## Compounds matched in solid-phase extracted dissolved organic matter from coastal seawater at Scripps Pier

Seawater from a coastal pier was acidified to pH 3, 4, 5 or 6 and passed through a PPL solid-phase extraction resin to recover dissolved organic matter. The extracts were analysed by non-targeted LC-MS/MS, and compounds were named by matching fragment spectra to public libraries. Results from all acidification conditions are combined here.

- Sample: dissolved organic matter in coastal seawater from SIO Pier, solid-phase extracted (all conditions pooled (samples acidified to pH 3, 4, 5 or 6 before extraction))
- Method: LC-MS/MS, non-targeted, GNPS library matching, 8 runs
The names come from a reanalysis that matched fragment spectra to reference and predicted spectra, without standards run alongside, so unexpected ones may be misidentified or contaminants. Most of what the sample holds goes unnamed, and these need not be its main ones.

{"Molecule": "Coelenteramide", "Runs identified in": "8/8"}
{"Molecule": "Dihydroactinidiolide", "Runs identified in": "8/8"}
{"Molecule": "Loliolide", "Runs identified in": "8/8"}
{"Molecule": "Lumichrome", "Runs identified in": "6/8"}
{"Molecule": "Domoic acid", "Runs identified in": "4/8"}
{"Molecule": "Fucoxanthin", "Runs identified in": "4/8"}
{"Molecule": "Tyrosine", "Runs identified in": "3/8"}

Several matches are carotenoid breakdown products or pigments typical of algae: loliolide, dihydroactinidiolide and the diatom pigment fucoxanthin. Domoic acid is a neurotoxin made by Pseudo-nitzschia diatoms, and lumichrome is a photodegradation product of riboflavin. All names are putative spectral-library matches, not confirmed with standards. All runs come from one seawater collection, so they are repeated extractions of a single sample, not independent samples.